## Leaf proteome of wheat seedlings (Triticum aestivum, cultivar Leningradskaya 6) under eight days of PEG-simulated drought (1 to 278 of 1115)

Hydroponically grown spring wheat seedlings (cultivar Leningradskaya 6) were given 20% polyethylene glycol 6000 in their Hoagland solution from the three-leaf stage. The large polymer cannot enter the roots and lowers the water potential of the medium, so it imposes osmotic stress that mimics drought. After eight days, leaves from treated plants were compared with those of plants kept in plain nutrient solution, using iTRAQ isobaric labelling.

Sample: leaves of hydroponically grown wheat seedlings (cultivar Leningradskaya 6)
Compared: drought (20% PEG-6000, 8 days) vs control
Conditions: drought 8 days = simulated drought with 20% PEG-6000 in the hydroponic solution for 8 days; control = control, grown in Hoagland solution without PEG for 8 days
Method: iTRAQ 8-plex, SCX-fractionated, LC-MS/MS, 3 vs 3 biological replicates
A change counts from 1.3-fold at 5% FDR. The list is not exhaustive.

Of 4093 proteins compared, 597 were higher and 518 lower in “drought 8 days” than in “control”.

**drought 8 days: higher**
Dehydrin (LOC123145845): 18x, q=0.0005; RRM domain-containing protein (LOC123151170): 11x, q=9e-05; GBF-interacting protein 1 N-terminal domain-containing protein (LOC123165233): 7.7x, q=0.0002; Rab protein (rab): 5.3x, q=0.0005; Genome assembly chromosome: II (wPR4g): 5.3x, q=9e-05; Uncharacterized protein (LOC123164598): 4.9x, q=9e-05; Dehydrin (LOC123138923): 4.8x, q=0.0009; Dehydrin (LOC123145848): 4.5x, q=0.0008; Uncharacterized protein (LOC123181023): 4.2x, q=7e-05; Water stress and hypersensitive response domain-containing protein (LOC123077841): 4.2x, q=9e-05; Uncharacterized protein (LOC123117142): 4x, q=7e-05; Non-specific lipid-transfer protein (A0A3B6CDI0): 3.8x, q=0.0003; Pectinesterase inhibitor domain-containing protein (LOC123186128): 3.7x, q=9e-05; Non-specific lipid-transfer protein (A0A3B6UA80): 3.7x, q=9e-05; Fe-S metabolism associated domain-containing protein (LOC123120948): 3.7x, q=0.001; Uncharacterized protein (LOC123059798): 3.7x, q=0.0009; ADF-H domain-containing protein (LOC123123487): 3.6x, q=0.0003.
Non-specific lipid-transfer protein (LOC123068466): 3.4x, q=0.0003; Uncharacterized protein (LOC123145410): 3.4x, q=9e-05; LEA protein (LEA5): 3.2x, q=0.0007; Uncharacterized protein (LOC123098555): 3.2x, q=0.0007; Probable non-specific lipid-transfer protein 3 (LTP3): 3.2x, q=0.0005; Acid phosphatase (A0A3B6I3M3): 3.2x, q=9e-05; Uncharacterized protein (LOC100682462): 3.2x, q=0.0003; Uncharacterized protein (LOC123145840): 3.1x, q=0.0004; Barwin domain-containing protein (LOC123042685): 3.1x, q=0.0005; Dehydrin (LOC123116898): 3x, q=0.0007; Uncharacterized protein (LOC542804): 2.9x, q=0.0007; Uncharacterized protein (LOC123045461): 2.9x, q=0.0002; Thylakoid lumenal protein TL20.3 chloroplastic (LOC123137789): 2.9x, q=0.0004; Peroxidase (LOC123157228): 2.8x, q=0.0002; Salt-induced YSK2 dehydrin 3 (DHN3): 2.8x, q=9e-05; Xyloglucan endotransglucosylase/hydrolase (LOC123096818): 2.8x, q=0.0007; S-like RNase (WRN2): 2.8x, q=0.0009.
Non-specific lipid-transfer protein (A0A3B6GKQ2): 2.7x, q=0.0009; Thaumatin-like protein (LOC123110140): 2.7x, q=9e-05; Uncharacterized protein (LOC123091437): 2.7x, q=0.02; Non-specific lipid-transfer protein (TRAES_3BF088300010CFD_c1): 2.7x, q=0.0003; Uncharacterized protein (LOC543476): 2.6x, q=0.0009; ABA/WDS induced protein (ASR): 2.6x, q=0.0002; Acid phosphatase (LOC123176733): 2.6x, q=0.002; Peroxidase (LOC123086537): 2.5x, q=0.01; Uncharacterized protein (LOC123124642): 2.5x, q=0.01; Uncharacterized protein (LOC123106901): 2.5x, q=0.01; Amine oxidase domain-containing protein (LOC123168039): 2.5x, q=9e-05; ATPase inhibitor (A0A3B6SJ51): 2.5x, q=0.0006; Uncharacterized protein (LOC123123511): 2.4x, q=0.001; F1F0-ATPase inhibitor protein (LOC123090514): 2.4x, q=0.0004; Uncharacterized protein (LOC123189205): 2.4x, q=0.0009; Haloacid dehalogenase-like hydrolase domain-containing protein (A0A3B6PSR6): 2.4x, q=0.003; Uncharacterized protein (LOC123081580): 2.4x, q=0.002.
GST N-terminal domain-containing protein (LOC123097837): 2.4x, q=0.0002; Gnk2-homologous domain-containing protein (LOC123179993): 2.4x, q=0.002; Cysteine proteinase inhibitor (TRAES_3BF090800010CFD_c1): 2.3x, q=0.001; Hyaluronan/mRNA-binding protein domain-containing protein (TRAES_3BF016200170CFD_c1): 2.3x, q=0.0009; Superoxide dismutase (LOC123154930): 2.3x, q=9e-05; Stress protein DDR48 (LOC123189204): 2.3x, q=0.0009; EF-hand domain-containing protein (LOC123134001): 2.3x, q=9e-05; Wound-induced basic protein (LOC123054433): 2.3x, q=0.0003; UspA domain-containing protein (LOC123180589): 2.3x, q=0.0007; Aminotransferase class I/classII domain-containing protein (LOC123092398): 2.3x, q=0.0007; Uncharacterized protein (LOC123105692): 2.3x, q=0.0009; Dehydrin (LOC543293): 2.3x, q=0.001; Nucleoside phosphorylase domain-containing protein (LOC123069359): 2.2x, q=0.0009; Germin-like protein (LOC123169175): 2.2x, q=0.001; Non-specific lipid-transfer protein (A0A3B6IRG5): 2.2x, q=0.0001; Peptidase A1 domain-containing protein (LOC123138043): 2.2x, q=0.005; Xyloglucan endotransglucosylase/hydrolase (LOC123148727): 2.2x, q=0.0007.
Cold-responsive LEA/RAB-related COR protein (Wrab17.1): 2.2x, q=0.0008; Pectinesterase inhibitor domain-containing protein (LOC123042118): 2.2x, q=0.001; Oxygen-evolving enhancer protein 1, chloroplastic (PSBO): 2.2x, q=0.002; Uncharacterized protein (LOC123053301): 2.1x, q=0.001; PH domain-containing protein (A0A3B6GMS8): 2.1x, q=0.0006; Xylanase inhibitor protein 1 (XIPI): 2.1x, q=0.0003; K Homology domain-containing protein (LOC123165864): 2.1x, q=0.01; K Homology domain-containing protein (LOC123158361): 2.1x, q=0.01; Cold induced 16 (WCI16): 2.1x, q=0.0009; Ferritin (Fer-5B): 2.1x, q=0.001; Genome assembly chromosome: II (CAMPLR22A2D_LOCUS1332): 2.1x, q=0.0009; Cold-shock protein CS120 (CS120): 2.1x, q=0.03; DUF1338 domain-containing protein (LOC123120132): 2.1x, q=0.001; Inhibitor I9 domain-containing protein (A0A3B5Y350): 2.1x, q=0.0006; ATPase F1/V1/A1 complex alpha/beta subunit nucleotide-binding domain-containing protein (A0A3B6HSN4): 2.1x, q=0.001; GST N-terminal domain-containing protein (A0A3B6RQ44): 2.1x, q=0.002; Cold responsive protein (LOC123098915): 2.1x, q=0.0007.
PsbP C-terminal domain-containing protein (LOC123094128): 2.1x, q=0.0005; Uncharacterized protein (LOC123114066): 2.1x, q=0.003; PLAT domain-containing protein (LOC123058062): 2.1x, q=0.0004; Uncharacterized protein (LOC123060737): 2.1x, q=0.0005; Uncharacterized protein (LOC123099199): 2x, q=0.01; Plastid lipid-associated protein/fibrillin conserved domain-containing protein (LOC123095822): 2x, q=0.04; Uncharacterized protein (LOC123048808): 2x, q=0.0009; Plastocyanin (LOC123088670): 2x, q=0.001; Uncharacterized protein (LOC123174596): 2x, q=0.002; Superoxide dismutase (SOD3.1): 2x, q=0.0005; V-type proton ATPase subunit G (LOC123190289): 2x, q=0.0006; Dirigent protein (LOC123124676): 2x, q=0.0007; Delta-1-pyrroline-5-carboxylate synthase (TRAES_3BF065800020CFD_c1): 2x, q=0.0007; Uncharacterized protein (A0A3B6LZC2): 2x, q=0.002; Cold acclimation protein WCS19 (Wcs19a): 2x, q=0.0008; Temperature stress-induced lipocalin (Tatil): 2x, q=0.0009; Superoxide dismutase (CAMPLR22A2D_LOCUS1074): 2x, q=0.001.
Mitochondrial pyruvate carrier (LOC123165930): 2x, q=0.01; Uncharacterized protein (A0A3B6QC70): 2x, q=0.01; Plastocyanin (LOC123165221): 1.9x, q=0.001; CBS domain-containing protein (LOC123086941): 1.9x, q=0.002; Genome assembly chromosome: II (CAMPLR22A2D_LOCUS2208): 1.9x, q=0.001; Fasciclin-like protein FLA15 (LOC100037577): 1.9x, q=0.002; Allyl alcohol dehydrogenase-like protein (LOC123138562): 1.9x, q=0.004; Ubiquinol-cytochrome c reductase complex 6.7 kDa protein (LOC123051552): 1.9x, q=0.003; DEK-C domain-containing protein (LOC123080343): 1.9x, q=0.009; inorganic diphosphatase (LOC123145676): 1.9x, q=0.002; NAD(P)H-quinone oxidoreductase subunit N chloroplastic (A0A3B6H0D5): 1.9x, q=0.004; Subtilisin-chymotrypsin inhibitor-2A (A0A3B5YQP2): 1.9x, q=0.001; Purple acid phosphatase (LOC123093783): 1.9x, q=0.0003; Dehydroascorbate reductase (A0A3B5XVD9): 1.9x, q=0.002; Glutaredoxin-dependent peroxiredoxin (LOC123166769): 1.9x, q=0.02; RRM domain-containing protein (LOC123105562): 1.9x, q=0.0009; Subtilisin-chymotrypsin inhibitor-2A (A0A3B6D9I1): 1.9x, q=0.05.
V-type proton ATPase subunit G (CAMPLR22A2D_LOCUS4361): 1.9x, q=0.002; Oxygen-evolving enhancer protein 3, chloroplastic (LOC100049048): 1.9x, q=0.001; Dehydrin (LOC123128719): 1.9x, q=0.002; PsbP C-terminal domain-containing protein (A0A3B6TQF2): 1.9x, q=0.003; Uncharacterized protein (A0A3B5Z0I8): 1.9x, q=0.03; ATP synthase subunit e mitochondrial (LOC123186921): 1.9x, q=0.008; Water stress and hypersensitive response domain-containing protein (A0A3B6ED63): 1.9x, q=0.005; EF-hand domain-containing protein (LOC123108110): 1.9x, q=0.0005; DUF642 domain-containing protein (LOC123158430): 1.9x, q=0.0004; Peptidase A1 domain-containing protein (LOC123059939): 1.9x, q=0.004; Peroxidase (LOC123062187): 1.9x, q=0.02; Uncharacterized protein (LOC123127602): 1.9x, q=0.007; Uncharacterized protein (TRAES_3BF116800020CFD_c1): 1.9x, q=0.002; Small ubiquitin-related modifier (TRAES_3BF091100230CFD_c1): 1.9x, q=0.004; Bifunctional inhibitor/plant lipid transfer protein/seed storage helical domain-containing protein (LOC123145116): 1.8x, q=0.004; Uncharacterized protein (LOC123144748): 1.8x, q=0.004; Uncharacterized protein (A0A341NKT5): 1.8x, q=0.001.
GH18 domain-containing protein (LOC123059084): 1.8x, q=0.0009; Aspartic proteinase (LOC123183165): 1.8x, q=0.0002; Lipocalin/cytosolic fatty-acid binding domain-containing protein (LOC123046808): 1.8x, q=0.004.

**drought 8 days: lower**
Serine carboxypeptidase-like 18 (LOC123093730): 3.9x, q=0.002; Photosystem I P700 chlorophyll a apoprotein A1 (psaA): 2.8x, q=0.005; Beta-adaptin-like protein (LOC123097478): 2.7x, q=0.004; Uncharacterized protein (LOC123145007): 2.6x, q=0.002; Glycosyltransferase (A0A3B6BXN9): 2.6x, q=0.005; Aminoacyl-transfer RNA synthetases class-II family profile domain-containing protein (A0A3B6QIC3): 2.4x, q=0.005; Uncharacterized protein (LOC123180709): 2.4x, q=0.004; Photosystem II CP43 reaction center protein (psbC): 2.4x, q=0.002; tripeptidyl-peptidase II (LOC123127922): 2.3x, q=0.001.
Plasma membrane intrinsic protein (AQP3): 2.3x, q=0.02; TATA-binding protein interacting (TIP20) domain-containing protein (LOC123119404): 2.3x, q=0.004; Glycine cleavage system P protein (TRAES_3BF092100100CFD_c1): 2.2x, q=0.004; DUF3143 domain-containing protein (LOC123069035): 2.2x, q=0.005; Tubulin beta chain (TRAES_3BF136200030CFD_c1): 2.2x, q=0.0003; Phenylalanine ammonia-lyase (LOC123105222): 2.2x, q=0.003; Transmembrane 9 superfamily member (A0A3B6QM83): 2.2x, q=0.005; Glycosyltransferase (LOC123187006): 2.2x, q=0.002; leucine--tRNA ligase (LOC123187800): 2.1x, q=0.002.
peptidylprolyl isomerase (LOC123051178): 2.1x, q=0.02; Ribulose bisphosphate carboxylase large chain (A0A3B6MJF5): 2.1x, q=0.02; Glycosyltransferase (LOC123164647): 2.1x, q=0.003; MPBQ/MBSQ family SAM-binding methyltransferase profile domain-containing protein (LOC123102141): 2.1x, q=0.004; Ferredoxin--nitrite reductase chloroplastic (LOC100240699): 2x, q=0.002; Lipoxygenase (LOC123132647): 2x, q=0.002; Ribosomal protein L2 C-terminal domain-containing protein (A0A3B6QGP2): 2x, q=0.004; Photosystem I P700 chlorophyll a apoprotein A2 (psaB): 2x, q=0.004; Heat shock protein 90 (Hsp90.3-A1): 2x, q=0.001.
Rubisco LSMT substrate-binding domain-containing protein (A0A3B6MM15): 2x, q=0.0008; Histidine kinase/HSP90-like ATPase domain-containing protein (LOC123121811): 2x, q=0.001; 40S ribosomal protein S11 N-terminal domain-containing protein (LOC123046457): 2x, q=0.001; 3-ketoacyl-CoA synthase (LOC123098672): 2x, q=0.005; Ribulose bisphosphate carboxylase large subunit C-terminal domain-containing protein (A0A3B6G072): 2x, q=0.01; formate--tetrahydrofolate ligase (LOC123112155): 2x, q=0.002; Lipoxygenase (LOC123169172): 1.9x, q=0.007; Photosystem II D2 protein (psbD): 1.9x, q=0.003; THO complex subunit 5B (LOC123145697): 1.9x, q=0.002.
Ribosomal protein (LOC123079832): 1.9x, q=0.0002; Heat shock protein 90 (HSP90-2): 1.9x, q=0.0009; Argonaute 4 (LOC123150147): 1.9x, q=0.001; S-(hydroxymethyl)glutathione dehydrogenase (LOC123146121): 1.9x, q=0.002; glutathione transferase (LOC123090955): 1.9x, q=0.001; Uncharacterized protein (LOC101664700): 1.9x, q=0.002; Ribosomal protein L18e/L15P domain-containing protein (LOC123187508): 1.9x, q=0.004; RRM domain-containing protein (LOC123092005): 1.9x, q=0.02; Coatomer subunit beta' (LOC123127274): 1.9x, q=0.002.
Amidophosphoribosyltransferase (LOC123057086): 1.9x, q=0.002; Protein phosphatase 2A structural subunit (LOC123103357): 1.9x, q=0.0009; MPBQ/MBSQ family SAM-binding methyltransferase profile domain-containing protein (LOC123119319): 1.9x, q=0.01; RuBisCO large subunit-binding protein subunit beta chloroplastic (A0A3B6I2A6): 1.9x, q=0.01; Ribosomal protein L18e/L15P domain-containing protein (A0A341P0J7): 1.8x, q=0.003; Uncharacterized protein (TRAES_3BF096800100CFD_c1): 1.8x, q=0.01; Adenosine kinase (LOC123144876): 1.8x, q=0.007; RuBisCO large subunit-binding protein subunit beta chloroplastic (LOC123143086): 1.8x, q=0.01; valine--tRNA ligase (LOC123188687): 1.8x, q=0.003.
Small ribosomal subunit protein uS2c (rps2): 1.8x, q=0.001; Peptidase A1 domain-containing protein (LOC123170330): 1.8x, q=0.0007; 60S ribosomal protein L27 (LOC123165978): 1.8x, q=0.005; Histidine kinase/HSP90-like ATPase domain-containing protein (LOC123112287): 1.8x, q=0.02; Enoyl-CoA reductase-A (ECR-A): 1.8x, q=0.0007; Diaminopimelate decarboxylase (LOC123136321): 1.8x, q=0.001; V-type proton ATPase subunit H (A0A3B6C3X9): 1.8x, q=0.003; phosphoenolpyruvate carboxylase (A0A3B6RLI7): 1.8x, q=0.001; BAHD acyltransferase DCR (LOC123182668): 1.8x, q=0.0009.
Peroxidase (LOC123135651): 1.8x, q=0.03; Ribulose bisphosphate carboxylase/oxygenase activase chloroplastic (LOC123096736): 1.8x, q=0.002; Ribosomal protein L15 (LOC123188481): 1.8x, q=0.001; Uncharacterized protein (LOC123093165): 1.8x, q=0.001; Peptidyl-prolyl cis-trans isomerase (LOC123088204): 1.8x, q=0.003; Tubulin beta-5 chain (TUBB5): 1.8x, q=0.001; Methyltransferase (LOC123126859): 1.8x, q=0.001; glutathione transferase (LOC123077646): 1.8x, q=0.001; GBF-interacting protein 1 N-terminal domain-containing protein (LOC123068679): 1.8x, q=0.03.
Carbamoyl-phosphate synthase small subunit N-terminal domain-containing protein (LOC123120553): 1.8x, q=0.01; Ferredoxin--nitrite reductase chloroplastic (LOC123145709): 1.8x, q=0.0009; Glutathione S-transferase (LOC123049460): 1.8x, q=0.0007; NAD(P)-binding domain-containing protein (LOC123112454): 1.8x, q=0.0009; ACT domain-containing protein (LOC123121084): 1.8x, q=0.0003; Pyrophosphate--fructose 6-phosphate 1-phosphotransferase subunit beta (PFP-BETA): 1.7x, q=0.0009; Tr-type G domain-containing protein (LOC123114121): 1.7x, q=0.001; AB hydrolase-1 domain-containing protein (LOC123133595): 1.7x, q=0.006; transketolase (LOC123165497): 1.7x, q=0.0007.
beta-glucosidase (LOC123190539): 1.7x, q=0.05; Genome assembly chromosome: II (CAMPLR22A2D_LOCUS1188): 1.7x, q=0.004; SCP domain-containing protein (LOC100873095): 1.7x, q=0.001; Photosystem II 22 kDa protein chloroplastic (LOC123062743): 1.7x, q=0.01; Ribulose bisphosphate carboxylase large chain (rbcL): 1.7x, q=0.02; Ancestral coatomer element 1 Sec16/Sec31 domain-containing protein (A0A3B6C182): 1.7x, q=0.003; Zeta-carotene desaturase (Zds-D1): 1.7x, q=0.04; PGR5-like protein 1A chloroplastic (LOC123123931): 1.7x, q=0.003; Mitogen-activated protein kinase (MAPK): 1.7x, q=0.003.
Trehalose 6-phosphate phosphatase (TRAES_3BF029100020CFD_c1): 1.7x, q=0.002; glutathione transferase (LOC123108322): 1.7x, q=0.004; carbamoyl-phosphate synthase (glutamine-hydrolyzing) (LOC123061334): 1.7x, q=0.03; Fe2OG dioxygenase domain-containing protein (LOC123180500): 1.7x, q=0.0007; Chloroplast inner envelope protein (LOC123181279): 1.7x, q=0.02; Translation factor GUF1 homolog chloroplastic (LOC123143898): 1.7x, q=0.0009; Uncharacterized protein (LOC542817): 1.7x, q=0.002; Uncharacterized protein (LOC123188198): 1.7x, q=0.006; Ribosomal protein L10e/L16 domain-containing protein (LOC123039953): 1.7x, q=0.001.
DJ-1/PfpI domain-containing protein (LOC123190979): 1.7x, q=0.001; threonine--tRNA ligase (LOC123077106): 1.7x, q=0.0006; Vacuolar protein sorting-associated protein 35 (LOC123105482): 1.7x, q=0.002; Ribosomal protein L3-B2 (RPL3-B2): 1.7x, q=0.0009; phenylalanine--tRNA ligase (LOC123119880): 1.7x, q=0.01; Bet v I/Major latex protein domain-containing protein (LOC123106695): 1.7x, q=0.008; Uncharacterized protein (TRAES_3BF018800050CFD_c1): 1.7x, q=0.002; Thioredoxin domain-containing protein (LOC123111917): 1.7x, q=0.006; Chalcone synthase (LOC123190869): 1.7x, q=0.004.
Uncharacterized protein (LOC123169267): 1.7x, q=0.01; geranylgeranyl diphosphate reductase (LOC123138239): 1.7x, q=0.0008; Photosystem II 22 kDa protein chloroplastic (LOC123079899): 1.7x, q=0.02; Dolichyl-diphosphooligosaccharide--protein glycosyltransferase subunit 2 (LOC123080221): 1.7x, q=0.004; Hypersensitive response protein (hir1): 1.7x, q=0.003; Carbohydrate kinase PfkB domain-containing protein (LOC123164926): 1.7x, q=0.0009; Photosystem I assembly protein Ycf4 (ycf4): 1.7x, q=0.001; Cysteine synthase (LOC123110159): 1.7x, q=0.002; Clathrin heavy chain (LOC123120507): 1.7x, q=0.001.
aspartate--tRNA ligase (LOC123111474): 1.6x, q=0.009; Adenylyl cyclase-associated protein (LOC123090906): 1.6x, q=0.003; PDZ domain-containing protein (LOC123038322): 1.6x, q=0.002; Fe2OG dioxygenase domain-containing protein (A0A3B6KJQ3): 1.6x, q=0.0009; Pyrophosphate--fructose 6-phosphate 1-phosphotransferase subunit alpha (PFP-ALPHA): 1.6x, q=0.0005; Helicase ATP-binding domain-containing protein (LOC123103323): 1.6x, q=0.02; RNA helicase (LOC123063010): 1.6x, q=0.002; ABC1 atypical kinase-like domain-containing protein (LOC123111556): 1.6x, q=0.02; Calreticulin (LOC123047305): 1.6x, q=0.002.
T-complex protein 1 subunit gamma (LOC123147902): 1.6x, q=0.001; Sucrose-phosphate synthase (LOC123091244): 1.6x, q=0.003; 40S ribosomal protein S26 (LOC123105612): 1.6x, q=0.002; NADH dehydrogenase [ubiquinone] iron-sulfur protein 1 mitochondrial (LOC123090867): 1.6x, q=0.02; beta-ketoacyl-[acyl-carrier-protein] synthase I (CAMPLR22A2D_LOCUS1581): 1.6x, q=0.02; PCI domain-containing protein (LOC123093149): 1.6x, q=0.01; Small ribosomal subunit protein uS3c (rps3): 1.6x, q=0.001; Uncharacterized protein (LOC123182276): 1.6x, q=0.02; Chlorophyll a-b binding protein chloroplastic (CAMPLR22A2D_LOCUS1931): 1.6x, q=0.004.
magnesium chelatase (LOC123187682): 1.6x, q=0.0008; Glutamine amidotransferase type-2 domain-containing protein (A0A3B6C1F7): 1.6x, q=0.004; Peptidyl-prolyl cis-trans isomerase (LOC123095555): 1.6x, q=0.05; ATP-dependent Clp protease proteolytic subunit (clpP): 1.6x, q=0.02.

Dehydration-protective proteins dominate the rises: several dehydrins, a Rab (ABA-responsive) protein, a LEA protein, a water stress and hypersensitive response domain protein and multiple non-specific lipid-transfer proteins. Falling proteins include the photosystem core subunits PsaA, PsaB and CP43 and a plasma membrane aquaporin, which fits reduced photosynthesis and water transport under osmotic stress. The stress was applied with PEG in hydroponics, which approximates but is not identical to soil drying.